# Os02g0752200, Beta-D-xylosidase, Oryza sativa [A0A0P0VQ41]

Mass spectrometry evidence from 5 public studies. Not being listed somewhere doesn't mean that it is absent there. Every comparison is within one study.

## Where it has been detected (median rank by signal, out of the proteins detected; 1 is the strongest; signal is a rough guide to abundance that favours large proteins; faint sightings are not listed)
• leaf; rank 1800 of 7700 (4 studies, 1400 to 7000)
• seedling; rank 2400 of 4200 (1 study)
• seed; rank 3000 of 6000 (1 study)

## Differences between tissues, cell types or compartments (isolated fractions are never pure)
• seed vs leaf, in Oryza sativa: 1.7-fold lower (n=3)